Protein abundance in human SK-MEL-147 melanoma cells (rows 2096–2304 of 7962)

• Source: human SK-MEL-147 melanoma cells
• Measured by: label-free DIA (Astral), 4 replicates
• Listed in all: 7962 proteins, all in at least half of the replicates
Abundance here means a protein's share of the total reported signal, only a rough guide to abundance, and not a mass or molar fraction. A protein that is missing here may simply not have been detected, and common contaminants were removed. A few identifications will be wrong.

| rank | symbol | accession | protein | amount (ppm) | detected in |
| --- | --- | --- | --- | --- | --- |
| 2096 | TOE1 | Q96GM8 | Target of EGR1 protein 1 | 58 | 4/4 |
| 2097 | BET1L | Q9NYM9 | BET1-like protein | 58 | 4/4 |
| 2098 | IWS1 | Q96ST2 | Protein IWS1 homolog | 58 | 4/4 |
| 2099 | PCID2 | Q5JVF3 | PCI domain-containing protein 2 | 58 | 4/4 |
| 2100 | SMYD5 | Q6GMV2 | Protein-lysine N-trimethyltransferase SMYD5 | 58 | 4/4 |
| 2101 | CHAMP1 | Q96JM3 | Chromosome alignment-maintaining phosphoprotein 1 | 58 | 4/4 |
| 2102 | ZFP91 | Q96JP5 | E3 ubiquitin-protein ligase ZFP91 | 58 | 4/4 |
| 2103 | IRF3 | Q14653 | Interferon regulatory factor 3 | 58 | 4/4 |
| 2104 | CIP2A | Q8TCG1 | Protein CIP2A | 58 | 4/4 |
| 2105 | GATAD2B | Q8WXI9 | Transcriptional repressor p66-beta | 58 | 4/4 |
| 2106 | ATP6V1H | Q9UI12 | V-type proton ATPase subunit H | 58 | 4/4 |
| 2107 | PYGM | P11217 | Glycogen phosphorylase, muscle form | 58 | 4/4 |
| 2108 | TUSC3 | Q13454 | Dolichyl-diphosphooligosaccharide--protein glycosyltransferase subunit TUSC3 | 58 | 4/4 |
| 2109 | LAMTOR4 | Q0VGL1 | Ragulator complex protein LAMTOR4 | 58 | 4/4 |
| 2110 | UTP4 | Q969X6 | U3 small nucleolar RNA-associated protein 4 homolog | 58 | 4/4 |
| 2111 | COX6B1 | P14854 | Cytochrome c oxidase subunit 6B1 | 58 | 4/4 |
| 2112 | PPP3CA | Q08209 | Protein phosphatase 3 catalytic subunit alpha | 58 | 4/4 |
| 2113 | EPB41L2 | O43491 | Band 4.1-like protein 2 | 58 | 4/4 |
| 2114 | SPOUT1 | Q5T280 | 28S rRNA (uridine-N(3))-methyltransferase | 58 | 4/4 |
| 2115 | ISOC1 | Q96CN7 | Isochorismatase domain-containing protein 1 | 58 | 4/4 |
| 2116 | XAB2 | Q9HCS7 | Pre-mRNA-splicing factor SYF1 | 58 | 4/4 |
| 2117 | YAP1 | P46937 | Transcriptional coactivator YAP1 | 58 | 4/4 |
| 2118 | CLPP | Q16740 | ATP-dependent Clp protease proteolytic subunit, mitochondrial | 58 | 4/4 |
| 2119 | GSTK1 | Q9Y2Q3 | Glutathione S-transferase kappa 1 | 57 | 4/4 |
| 2120 | LAS1L | Q9Y4W2 | Ribosomal biogenesis protein LAS1L | 57 | 4/4 |
| 2121 | AGK | Q53H12 | Acylglycerol kinase, mitochondrial | 57 | 4/4 |
| 2122 | TOR1AIP2 | Q8NFQ8 | Torsin-1A-interacting protein 2 | 57 | 4/4 |
| 2123 | ZNF787 | Q6DD87 | Zinc finger protein 787 | 57 | 4/4 |
| 2124 | ARFGAP2 | Q8N6H7 | ADP-ribosylation factor GTPase-activating protein 2 | 57 | 4/4 |
| 2125 | TIMM13 | Q9Y5L4 | Mitochondrial import inner membrane translocase subunit Tim13 | 57 | 4/4 |
| 2126 | LRPAP1 | P30533 | Alpha-2-macroglobulin receptor-associated protein | 57 | 4/4 |
| 2127 | TP53RK | Q96S44 | EKC/KEOPS complex subunit TP53RK | 57 | 4/4 |
| 2128 | MMS19 | Q96T76 | MMS19 nucleotide excision repair protein homolog | 57 | 4/4 |
| 2129 | POLR1C | O15160 | DNA-directed RNA polymerases I and III subunit RPAC1 | 57 | 4/4 |
| 2130 | GNS | P15586 | N-acetylglucosamine-6-sulfatase | 57 | 4/4 |
| 2131 | RAVER1 | Q8IY67 | Ribonucleoprotein PTB-binding 1 | 57 | 4/4 |
| 2132 | AUP1 | Q9Y679 | Lipid droplet-regulating VLDL assembly factor AUP1 | 57 | 4/4 |
| 2133 | COA3 | Q9Y2R0 | Cytochrome c oxidase assembly factor 3 homolog, mitochondrial | 57 | 4/4 |
| 2134 | ACACA | Q13085 | Acetyl-CoA carboxylase 1 | 57 | 4/4 |
| 2135 | SPTLC2 | O15270 | Serine palmitoyltransferase 2 | 57 | 4/4 |
| 2136 | CYB5B | O43169 | Cytochrome b5 type B | 57 | 4/4 |
| 2137 | HRAS | P01112 | GTPase HRas | 57 | 4/4 |
| 2138 | ASPH | Q12797 | Aspartyl/asparaginyl beta-hydroxylase | 57 | 4/4 |
| 2139 | DERA | Q9Y315 | Deoxyribose-phosphate aldolase | 57 | 4/4 |
| 2140 | KIF2C | Q99661 | Kinesin-like protein KIF2C | 57 | 4/4 |
| 2141 | UBL4A | P11441 | Ubiquitin-like protein 4A | 57 | 4/4 |
| 2142 | NDUFV3 | P56181 | NADH dehydrogenase [ubiquinone] flavoprotein 3, mitochondrial | 56 | 4/4 |
| 2143 | HDHD5 | Q9BXW7 | Haloacid dehalogenase-like hydrolase domain-containing 5 | 56 | 4/4 |
| 2144 | PPM1A | P35813 | Protein phosphatase 1A | 56 | 4/4 |
| 2145 | IARS2 | Q9NSE4 | Isoleucine--tRNA ligase, mitochondrial | 56 | 4/4 |
| 2146 | GPX8 | Q8TED1 | Probable glutathione peroxidase 8 | 56 | 4/4 |
| 2147 | TRIP10 | Q15642 | Cdc42-interacting protein 4 | 56 | 4/4 |
| 2148 | SLX9 | Q9NSI2 | Ribosome biogenesis protein SLX9 homolog | 56 | 4/4 |
| 2149 | RTF1 | Q92541 | RNA polymerase-associated protein RTF1 homolog | 56 | 4/4 |
| 2150 | RAB11A | P62491 | Ras-related protein Rab-11A | 56 | 3/4 |
| 2151 | TMED1 | Q13445 | Transmembrane emp24 domain-containing protein 1 | 56 | 4/4 |
| 2152 | KCTD15 | Q96SI1 | BTB/POZ domain-containing protein KCTD15 | 56 | 4/4 |
| 2153 | EMC6 | Q9BV81 | ER membrane protein complex subunit 6 | 56 | 4/4 |
| 2154 | SMARCA4 | P51532 | SWI/SNF-related matrix-associated actin-dependent regulator of chromatin subfamily A member 4 | 56 | 4/4 |
| 2155 | NDUFC2 | O95298 | NADH dehydrogenase [ubiquinone] 1 subunit C2 | 56 | 4/4 |
| 2156 | RFC5 | P40937 | Replication factor C subunit 5 | 56 | 4/4 |
| 2157 | CTSC | P53634 | Dipeptidyl peptidase 1 | 56 | 4/4 |
| 2158 | CKS1B | P61024 | Cyclin-dependent kinases regulatory subunit 1 | 56 | 4/4 |
| 2159 | APRT | P07741 | Adenine phosphoribosyltransferase | 56 | 4/4 |
| 2160 | SRP68 | Q9UHB9 | Signal recognition particle subunit SRP68 | 56 | 4/4 |
| 2161 | RCN2 | Q14257 | Reticulocalbin-2 | 56 | 4/4 |
| 2162 | PHF6 | Q8IWS0 | PHD finger protein 6 | 56 | 4/4 |
| 2163 | GPRC5A | Q8NFJ5 | Retinoic acid-induced protein 3 | 56 | 4/4 |
| 2164 | NTMT1 | Q9BV86 | N-terminal Xaa-Pro-Lys N-methyltransferase 1 | 56 | 4/4 |
| 2165 | MRPS16 | Q9Y3D3 | Small ribosomal subunit protein bS16m | 56 | 4/4 |
| 2166 | HSP90AB4P | Q58FF6 | Putative heat shock protein HSP 90-beta 4 | 56 | 4/4 |
| 2167 | XPO7 | Q9UIA9 | Exportin-7 | 56 | 4/4 |
| 2168 | MTPAP | Q9NVV4 | Poly(A) RNA polymerase, mitochondrial | 56 | 4/4 |
| 2169 | RBM28 | Q9NW13 | RNA-binding protein 28 | 56 | 4/4 |
| 2170 | KATNB1 | Q9BVA0 | Katanin p80 WD40 repeat-containing subunit B1 | 55 | 4/4 |
| 2171 | PTCD3 | Q96EY7 | Small ribosomal subunit protein mS39 | 55 | 4/4 |
| 2172 | PDE1C | Q14123 | Dual specificity calcium/calmodulin-dependent 3',5'-cyclic nucleotide phosphodiesterase 1C | 55 | 4/4 |
| 2173 | TNPO2 | O14787 | Transportin-2 | 55 | 4/4 |
| 2174 | SLC43A3 | Q8NBI5 | Equilibrative nucleobase transporter 1 | 55 | 4/4 |
| 2175 | OSTF1 | Q92882 | Osteoclast-stimulating factor 1 | 55 | 4/4 |
| 2176 | QRICH1 | Q2TAL8 | Transcriptional regulator QRICH1 | 55 | 4/4 |
| 2177 | MAIP1 | Q8WWC4 | m-AAA protease-interacting protein 1, mitochondrial | 55 | 4/4 |
| 2178 | MAPKAPK5 | Q8IW41 | MAP kinase-activated protein kinase 5 | 55 | 4/4 |
| 2179 | IDE | P14735 | Insulin-degrading enzyme | 55 | 4/4 |
| 2180 | GSDME | O60443 | Gasdermin-E | 55 | 4/4 |
| 2181 | GTF2E1 | P29083 | General transcription factor IIE subunit 1 | 55 | 4/4 |
| 2182 | TRIP6 | Q15654 | Thyroid receptor-interacting protein 6 | 55 | 4/4 |
| 2183 | CORO1A | P31146 | Coronin-1A | 55 | 4/4 |
| 2184 | RIN1 | Q13671 | Ras and Rab interactor 1 | 55 | 4/4 |
| 2185 | NEDD4 | P46934 | E3 ubiquitin-protein ligase NEDD4 | 55 | 4/4 |
| 2186 | BTAF1 | O14981 | TATA-binding protein-associated factor 172 | 55 | 4/4 |
| 2187 | CPSF1 | Q10570 | Cleavage and polyadenylation specificity factor subunit 1 | 55 | 4/4 |
| 2188 | CFDP1 | Q9UEE9 | Craniofacial development protein 1 | 55 | 4/4 |
| 2189 | TRAPPC13 | A5PLN9 | Trafficking protein particle complex subunit 13 | 55 | 4/4 |
| 2190 | NDUFB10 | O96000 | NADH dehydrogenase [ubiquinone] 1 beta subcomplex subunit 10 | 55 | 4/4 |
| 2191 | MRPL37 | Q9BZE1 | Large ribosomal subunit protein mL37 | 55 | 4/4 |
| 2192 | PGP | A6NDG6 | Glycerol-3-phosphate phosphatase | 55 | 4/4 |
| 2193 | RBM10 | P98175 | RNA-binding protein 10 | 55 | 4/4 |
| 2194 | PWP2 | Q15269 | Periodic tryptophan protein 2 homolog | 55 | 4/4 |
| 2195 | SH3GLB2 | Q9NR46 | Endophilin-B2 | 55 | 4/4 |
| 2196 | MRPL14 | Q6P1L8 | Large ribosomal subunit protein uL14m | 54 | 4/4 |
| 2197 | RIF1 | Q5UIP0 | Telomere-associated protein RIF1 | 54 | 4/4 |
| 2198 | PSMB9 | P28065 | Proteasome subunit beta type-9 | 54 | 4/4 |
| 2199 | DYNLT1 | P63172 | Dynein light chain Tctex-type 1 | 54 | 4/4 |
| 2200 | NDUFB11 | Q9NX14 | NADH dehydrogenase [ubiquinone] 1 beta subcomplex subunit 11, mitochondrial | 54 | 4/4 |
| 2201 | GABPA | Q06546 | GA-binding protein alpha chain | 54 | 4/4 |
| 2202 | NOP14 | P78316 | Nucleolar protein 14 | 54 | 4/4 |
| 2203 | ACTR10 | Q9NZ32 | Actin-related protein 10 | 54 | 4/4 |
| 2204 | NUDT3 | O95989 | Diphosphoinositol polyphosphate phosphohydrolase 1 | 54 | 4/4 |
| 2205 | VPS26B | Q4G0F5 | Vacuolar protein sorting-associated protein 26B | 54 | 4/4 |
| 2206 | GPHN | Q9NQX3 | Gephyrin | 54 | 4/4 |
| 2207 | TJP1 | Q07157 | Tight junction protein 1 | 54 | 4/4 |
| 2208 | FBXO22 | Q8NEZ5 | F-box only protein 22 | 54 | 4/4 |
| 2209 | ABCF3 | Q9NUQ8 | ATP-binding cassette sub-family F member 3 | 54 | 4/4 |
| 2210 | NR2F2/NR2F1 | P24468 | COUP transcription factor 2 | 54 | 4/4 |
| 2211 | KLC2 | Q9H0B6 | Kinesin light chain 2 | 54 | 4/4 |
| 2212 | PHAX | Q9H814 | Phosphorylated adapter RNA export protein | 54 | 4/4 |
| 2213 | DHX29 | Q7Z478 | ATP-dependent RNA helicase DHX29 | 54 | 4/4 |
| 2214 | SACM1L | Q9NTJ5 | Phosphatidylinositol-3-phosphatase SAC1 | 54 | 4/4 |
| 2215 | ECHDC1 | Q9NTX5 | Ethylmalonyl-CoA decarboxylase | 54 | 4/4 |
| 2216 | FBXO28 | Q9NVF7 | F-box only protein 28 | 54 | 4/4 |
| 2217 | EXOSC3 | Q9NQT5 | Exosome complex component RRP40 | 54 | 4/4 |
| 2218 | NDUFA2 | O43678 | NADH dehydrogenase [ubiquinone] 1 alpha subcomplex subunit 2 | 54 | 4/4 |
| 2219 | GEMIN4 | P57678 | Gem-associated protein 4 | 54 | 4/4 |
| 2220 | NDUFB4 | O95168 | NADH dehydrogenase [ubiquinone] 1 beta subcomplex subunit 4 | 54 | 4/4 |
| 2221 | FXR2 | P51116 | RNA-binding protein FXR2 | 54 | 4/4 |
| 2222 | AP1S1 | P61966 | AP-1 complex subunit sigma-1A | 54 | 4/4 |
| 2223 | TMEM41B | Q5BJD5 | Transmembrane protein 41B | 54 | 4/4 |
| 2224 | GFM2 | Q969S9 | Ribosome-releasing factor 2, mitochondrial | 54 | 4/4 |
| 2225 | THYN1 | Q9P016 | Thymocyte nuclear protein 1 | 54 | 4/4 |
| 2226 | GALNT7 | Q86SF2 | N-acetylgalactosaminyltransferase 7 | 53 | 4/4 |
| 2227 | IRF2BP2 | Q7Z5L9 | Interferon regulatory factor 2-binding protein 2 | 53 | 4/4 |
| 2228 | DHRS7 | Q9Y394 | Dehydrogenase/reductase SDR family member 7 | 53 | 4/4 |
| 2229 | CYFIP1 | Q7L576 | Cytoplasmic FMR1-interacting protein 1 | 53 | 4/4 |
| 2230 | MIA2 | Q96PC5 | Melanoma inhibitory activity protein 2 | 53 | 4/4 |
| 2231 | AP3M1 | Q9Y2T2 | AP-3 complex subunit mu-1 | 53 | 4/4 |
| 2232 | ATP6V1E1 | P36543 | V-type proton ATPase subunit E 1 | 53 | 4/4 |
| 2233 | DUSP12 | Q9UNI6 | Dual specificity protein phosphatase 12 | 53 | 4/4 |
| 2234 | RRP8 | O43159 | Ribosomal RNA-processing protein 8 | 53 | 4/4 |
| 2235 | CNOT10 | Q9H9A5 | CCR4-NOT transcription complex subunit 10 | 53 | 4/4 |
| 2236 | GTF3C4 | Q9UKN8 | General transcription factor 3C polypeptide 4 | 53 | 4/4 |
| 2237 | NELFB | Q8WX92 | Negative elongation factor B | 53 | 4/4 |
| 2238 | FRG1 | Q14331 | Protein FRG1 | 53 | 4/4 |
| 2239 | GBA1 | P04062 | Lysosomal acid glucosylceramidase | 53 | 4/4 |
| 2240 | DOCK7 | Q96N67 | Dedicator of cytokinesis protein 7 | 53 | 4/4 |
| 2241 | PRKRA | O75569 | Interferon-inducible double-stranded RNA-dependent protein kinase activator A | 53 | 4/4 |
| 2242 | TIA1 | P31483 | Cytotoxic granule associated RNA binding protein TIA1 | 53 | 4/4 |
| 2243 | YTHDF3 | Q7Z739 | YTH domain-containing family protein 3 | 53 | 4/4 |
| 2244 | ATP6V1C1 | P21283 | V-type proton ATPase subunit C 1 | 53 | 4/4 |
| 2245 | SUN2 | Q9UH99 | SUN domain-containing protein 2 | 53 | 4/4 |
| 2246 | ZC3H18 | Q86VM9 | Zinc finger CCCH domain-containing protein 18 | 53 | 4/4 |
| 2247 | POLR3C | Q9BUI4 | DNA-directed RNA polymerase III subunit RPC3 | 53 | 4/4 |
| 2248 | IK | Q13123 | Protein Red | 53 | 4/4 |
| 2249 | MRPL38 | Q96DV4 | Large ribosomal subunit protein mL38 | 52 | 4/4 |
| 2250 | RPS6KA1 | Q15418 | Ribosomal protein S6 kinase alpha-1 | 52 | 4/4 |
| 2251 | FSD1 | Q9BTV5 | Fibronectin type III and SPRY domain-containing protein 1 | 52 | 4/4 |
| 2252 | NHLRC2 | Q8NBF2 | NHL repeat-containing protein 2 | 52 | 4/4 |
| 2253 | PTP4A2 | Q12974 | Protein tyrosine phosphatase type IVA 2 | 52 | 4/4 |
| 2254 | OGT | O15294 | UDP-N-acetylglucosamine--peptide N-acetylglucosaminyltransferase 110 kDa subunit | 52 | 4/4 |
| 2255 | KIF11 | P52732 | Kinesin-like protein KIF11 | 52 | 4/4 |
| 2256 | EED | O75530 | Polycomb protein EED | 52 | 4/4 |
| 2257 | PRRC2A | P48634 | Protein PRRC2A | 52 | 4/4 |
| 2258 | DCTPP1 | Q9H773 | dCTP pyrophosphatase 1 | 52 | 4/4 |
| 2259 | CHMP4A | Q9BY43 | Charged multivesicular body protein 4a | 52 | 4/4 |
| 2260 | TACO1 | Q9BSH4 | Translational activator of cytochrome c oxidase 1 | 52 | 4/4 |
| 2261 | CIAO2A | Q9H5X1 | Cytosolic iron-sulfur assembly component 2A | 52 | 4/4 |
| 2262 | SLFN11 | Q7Z7L1 | Schlafen family member 11 | 52 | 4/4 |
| 2263 | L1CAM | P32004 | Neural cell adhesion molecule L1 | 52 | 4/4 |
| 2264 | AGFG1 | P52594 | Arf-GAP domain and FG repeat-containing protein 1 | 52 | 4/4 |
| 2265 | GIGYF2 | Q6Y7W6 | GRB10-interacting GYF protein 2 | 52 | 4/4 |
| 2266 | WDR77 | Q9BQA1 | Methylosome protein WDR77 | 52 | 4/4 |
| 2267 | UQCR10 | Q9UDW1 | Cytochrome b-c1 complex subunit 9 | 52 | 4/4 |
| 2268 | CAB39L | Q9H9S4 | Calcium-binding protein 39-like | 52 | 4/4 |
| 2269 | MOB4 | Q9Y3A3 | MOB-like protein phocein | 52 | 4/4 |
| 2270 | RIOX2 | Q8IUF8 | Ribosomal oxygenase 2 | 52 | 4/4 |
| 2271 | PSME3IP1 | Q9GZU8 | PSME3-interacting protein | 52 | 4/4 |
| 2272 | FOXK1 | P85037 | Forkhead box protein K1 | 52 | 4/4 |
| 2273 | BRD3 | Q15059 | Bromodomain-containing protein 3 | 52 | 4/4 |
| 2274 | DLG1 | Q12959 | Disks large homolog 1 | 52 | 4/4 |
| 2275 | MRPL3 | P09001 | Large ribosomal subunit protein uL3m | 52 | 4/4 |
| 2276 | PAAF1 | Q9BRP4 | Proteasomal ATPase-associated factor 1 | 52 | 4/4 |
| 2277 | CDC42EP1 | Q00587 | Cdc42 effector protein 1 | 52 | 4/4 |
| 2278 | SMC6 | Q96SB8 | Structural maintenance of chromosomes protein 6 | 51 | 4/4 |
| 2279 | SH3BP5L | Q7L8J4 | SH3 domain-binding protein 5-like | 51 | 4/4 |
| 2280 | FAM114A2 | Q9NRY5 | Protein FAM114A2 | 51 | 4/4 |
| 2281 | YIPF4 | Q9BSR8 | Protein YIPF4 | 51 | 4/4 |
| 2282 | NLN | Q9BYT8 | Neurolysin, mitochondrial | 51 | 4/4 |
| 2283 | TNKS1BP1 | Q9C0C2 | 182 kDa tankyrase-1-binding protein | 51 | 4/4 |
| 2284 | CPOX | P36551 | Oxygen-dependent coproporphyrinogen-III oxidase, mitochondrial | 51 | 4/4 |
| 2285 | NUBP1 | P53384 | Cytosolic Fe-S cluster assembly factor NUBP1 | 51 | 4/4 |
| 2286 | KIAA1143 | Q96AT1 | Uncharacterized protein KIAA1143 | 51 | 4/4 |
| 2287 | BCAR1 | P56945 | Breast cancer anti-estrogen resistance protein 1 | 51 | 4/4 |
| 2288 | WDR55 | Q9H6Y2 | WD repeat-containing protein 55 | 51 | 4/4 |
| 2289 | NUDCD2 | Q8WVJ2 | NudC domain-containing protein 2 | 51 | 4/4 |
| 2290 | CYP51A1 | Q16850 | Lanosterol 14-alpha demethylase | 51 | 4/4 |
| 2291 | COPG2 | Q9UBF2 | Coatomer subunit gamma-2 | 51 | 4/4 |
| 2292 | XRCC1 | P18887 | DNA repair protein XRCC1 | 51 | 4/4 |
| 2293 | NELFCD | Q8IXH7 | Negative elongation factor C/D | 51 | 4/4 |
| 2294 | DSG2 | Q14126 | Desmoglein-2 | 51 | 4/4 |
| 2295 | DDX52 | Q9Y2R4 | Probable ATP-dependent RNA helicase DDX52 | 51 | 4/4 |
| 2296 | CDK9 | P50750 | Cyclin-dependent kinase 9 | 51 | 4/4 |
| 2297 | ZC3H11A | O75152 | Zinc finger CCCH domain-containing protein 11A | 51 | 4/4 |
| 2298 | MPST | P25325 | 3-mercaptopyruvate sulfurtransferase | 51 | 4/4 |
| 2299 | LEMD2 | Q8NC56 | LEM domain-containing protein 2 | 51 | 4/4 |
| 2300 | RBBP6 | Q7Z6E9 | E3 ubiquitin-protein ligase RBBP6 | 51 | 4/4 |
| 2301 | LSM12 | Q3MHD2 | Protein LSM12 | 50 | 4/4 |
| 2302 | LARP4B | Q92615 | La-related protein 4B | 50 | 4/4 |
| 2303 | USP14 | P54578 | Ubiquitin carboxyl-terminal hydrolase 14 | 50 | 4/4 |
| 2304 | WDFY1 | Q8IWB7 | WD repeat and FYVE domain-containing protein 1 | 50 | 4/4 |